Homo sapiens ADGRA3 (Adhesion G protein-coupled receptor A3)

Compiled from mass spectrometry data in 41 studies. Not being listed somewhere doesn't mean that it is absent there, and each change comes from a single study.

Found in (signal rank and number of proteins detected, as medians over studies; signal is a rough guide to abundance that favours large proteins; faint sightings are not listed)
- lens capsule  rank 330 of 700 (2 studies, 300 to 360)
- heart left ventricle  rank 1800 of 2500 (1 study)
- 2-cell embryo  rank 3100 of 6100 (1 study)
- 1321N1 cells  rank 4500 of 11000 (1 study)
- D283 Med cells  rank 4300 of 9600 (1 study)
- pancreas  rank 3600 of 6200 (1 study)
- iPSC-derived cardioids  rank 3100 of 4600 (1 study)
- germinal vesicle oocytes  rank 3600 of 6000 (1 study)
- SK-MEL-28 cells  rank 5100 of 11000 (1 study)
- ovarian tumor  rank 4700 of 8900 (1 study)
- HCT116 cells  rank 5400 of 11000 (1 study)
- LM2 cells  rank 4600 of 7400 (1 study)
- valve interstitial cells  rank 4700 of 7600 (1 study)
- Huh7 cells  rank 5600 of 10000 (2 studies, 5100 to 6100)
- renal proximal tubular epithelial cells  rank 4800 of 7500 (1 study)
- renal proximal tubular epithelial cells (Homo sapiens with BK polyomavirus)  rank 4800 of 7500 (1 study)
- induced pluripotent stem cells  rank 5400 of 9600 (3 studies, 2700 to 6700)
- colon organoids  rank 4900 of 7500 (1 study)
- urothelial cells  rank 4900 of 7500 (1 study)
- urothelial cells (Homo sapiens with BK polyomavirus)  rank 4900 of 7500 (1 study)
- HEK293 cells  rank 6700 of 11000 (1 study)
- MDA-MB-468 cells  rank 6700 of 11000 (1 study)
- iPSC-derived cardiomyocytes  rank 7200 of 11000 (1 study)

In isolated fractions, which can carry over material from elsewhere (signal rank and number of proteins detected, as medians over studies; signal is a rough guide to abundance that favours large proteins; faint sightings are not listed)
- SUP-B15 cells, cell surface  rank 360 of 2300 (1 study)
- REH cells, cell surface  rank 370 of 2300 (1 study)
- TOM-1 cells, cell surface  rank 460 of 2300 (1 study)
- BEL-1 cells, cell surface  rank 610 of 2300 (1 study)
- RS4;11 cells, cell surface  rank 660 of 2600 (1 study)
- SEM cells, cell surface  rank 640 of 2400 (1 study)

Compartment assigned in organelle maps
- plasma membrane  U2OS cells

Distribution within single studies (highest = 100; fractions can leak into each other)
- HCC1187 cells 100, BT-549 cells 84, HCC1569 cells 79, HCC70 cells 72, down to SK-BR-3 cells 36
- REH cells cell surface 100, TOM-1 cells cell surface 84, SUP-B15 cells cell surface 67, SEM cells cell surface 40, down to EBV B lymphoblastoid cells cell surface 5
- SUP-B15 cells 100, 697 cells 87, LC4-1 cells 82, Kasumi-9 cells 78, down to 380 cells 26
- fractions of neural stem cells: nucleus 100, whole 58, cytosol 48

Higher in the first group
- doxycycline-induced EWSR1-FLI1 knockdown vs untreated, in human CHLA-10 Ewing sarcoma cells with doxycycline-inducible EWSR1-FLI1 shRNA: 2x (n=3)
- RSL3 vs vehicle (DMSO), in human HT-1080 fibrosarcoma cells: 1.3x (n=3)
- 10 mM FAC vs untreated, in human Huh7 hepatoma cells: 1.9x (n=4)
- 10 mM FAC with copper vs untreated, in human Huh7 hepatoma cells: 1.7x (n=4)
- replicative senescent vs proliferative, in NP-40-soluble fraction of human IMR90 lung fibroblasts: 3x (n=4)
- day 4 vs day 0 of neuronal differentiation, in H9 human embryonic stem cells differentiating into induced neurons by NGN2 induction: 1.3x (n=2)
- day 6 vs day 0 of neuronal differentiation, in H9 human embryonic stem cells differentiating into induced neurons by NGN2 induction: 1.4x (n=2)
- iPSC 201B7 vs parental dermal fibroblasts, in human induced pluripotent stem cells 201B7 vs human dermal fibroblasts HDF1388 in culture: quantified only in iPSC (n=3)
- day 3 of neuronal differentiation vs undifferentiated iPSCs, in human KOLF2.1J iPSCs differentiated into neurons in culture: 3x (n=5)
- day 9 of differentiation vs day 0 iPSCs, in human Ff-I01 iPSCs differentiated into hepatocyte-like cells in 2D culture: 1.6x (n=3)
- day 11 of differentiation vs day 0 iPSCs, in human Ff-I01 iPSCs differentiated into hepatocyte-like cells in 2D culture: 2.3x (n=3)
- day 13 of differentiation vs day 0 iPSCs, in human Ff-I01 iPSCs differentiated into hepatocyte-like cells in 2D culture: 2.5x (n=3)
- EZH2 inhibitor vs DMSO, in human SU-DHL-6 diffuse large B cell lymphoma cells: 1.7x (n=4)
- DOT1L inhibitor plus EZH2 inhibitor vs DMSO, in human SU-DHL-6 diffuse large B cell lymphoma cells: 2x (n=4)

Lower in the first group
- riboflavin-deficient vs 1 µM riboflavin medium, 96 h, in human A375 melanoma cells: 1.7x (n=5)
- riboflavin-deficient vs 1 µM riboflavin medium, 144 h, in human A375 melanoma cells: 2x (n=5)
- LPS (24 h) vs untreated, in differentiated polarized monolayers of human ARPE-19 cells: 1.3x (n=3)
- covalent PIN1 inhibitor CL41 vs DMSO, in cultured human cells: 1.4x (n=2)
- auxin-induced UPF1 depletion (12 h) vs DMSO, in human HCT116 cells with auxin-inducible degron-tagged UPF1: 1.6x (n=3)
- auxin-induced UPF1 depletion (15 h) vs DMSO, in human HCT116 cells with auxin-inducible degron-tagged UPF1: 1.6x (n=5)
- auxin-induced UPF1 depletion (18 h) vs DMSO, in human HCT116 cells with auxin-inducible degron-tagged UPF1: 2.1x (n=5)
- auxin-induced UPF1 depletion (24 h) vs DMSO, in human HCT116 cells with auxin-inducible degron-tagged UPF1: 1.8x (n=4)
- PHD2 and GSTP1 double knockout vs control, in human HT29 colorectal cancer cells: quantified only in Control (n=3)
- replicative senescence vs proliferative, in human IMR90 lung fibroblasts: 1.7x (n=4)
- replicative senescence vs proliferative, both treated with 8 uM Bortezomib for 4 h, in human IMR90 lung fibroblasts: 1.9x (n=4)
- day 7 of neuronal induction vs undifferentiated iPSCs, in human iPSC-derived cells carrying doxycycline-inducible NGN2, cultured feeder-free: quantified only in iPSC (n=3)
- day 4 of differentiation vs day 0 iPSCs, in human Ff-I01 iPSCs differentiated into hepatocyte-like cells in 2D culture: 1.6x (n=2)
- 500 nM brequinar (7 days) vs DMSO, in human PaTu-8902 pancreatic cancer cells: 1.5x (n=3)
- 5 uM brequinar (7 days) vs DMSO, in human PaTu-8902 pancreatic cancer cells: 2.1x (n=3)

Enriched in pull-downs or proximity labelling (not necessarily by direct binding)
- Kir2.1 Δ314-315 mutant BioID vs transmembrane control BioID, in BirA*-FLAG bait BioID streptavidin pull-downs from human Flp-In T-REx 293 cells: 25x (n=3)
- TurboID-TMEM120A vs TurboID-NES, in streptavidin pull-downs from ER membrane fractions of human HEK293T cells treated with oleic acid: 5.8x (n=3)
- PRICKLE3 miniTurboID vs miniTurboID alone, in streptavidin pull-downs of biotinylated proteins from human HEK293 T-REx cells expressing miniTurboID-V5: quantified only in PRICKLE3 bait (n=5)
- Ac4GalNAz-labelled pull-down vs vehicle (DMSO) pull-down, in streptavidin pull-downs of newly synthesized extracellular matrix proteins from human NCI-H358 lung carcinoma cells grown in decellularized rat lung scaffolds: quantified only in scaffold Ac4GalNAz (n=3)
- Ac4GalNAz-labelled pull-down vs vehicle (DMSO) pull-down, in streptavidin pull-downs of newly synthesized extracellular matrix proteins from human NCI-H358 lung carcinoma cell tumoroids: quantified only in tumoroid Ac4GalNAz (n=4)

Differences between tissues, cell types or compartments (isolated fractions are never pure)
- nucleus vs whole cell input, in human neural stem cells: 1.7x higher (n=4)
- nucleus vs cytosol, in human neural stem cells: 2x higher (n=4)
- RS4;11 B-ALL cells vs EBV B lymphoblastoid cells, in Homo sapiens cell surface: 6.9x higher (n=3)